XP_020946892.1 integrin alpha-7 in Sus scrofa

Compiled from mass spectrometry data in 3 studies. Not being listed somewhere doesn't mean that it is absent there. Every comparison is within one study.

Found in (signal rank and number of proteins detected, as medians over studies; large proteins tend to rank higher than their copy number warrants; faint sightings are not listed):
- heart  #810 of 1300 (2 studies, 490 to 1100)
- skeletal muscle (thigh)  #1200 of 1700 (1 study)
- skeletal muscle  #1400 of 2100 (1 study)

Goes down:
- satellite cells isolated from skeletal muscle of 3-day-old pigs and expanded in culture | differentiated vs proliferating, DMD | 1.5× (n=4)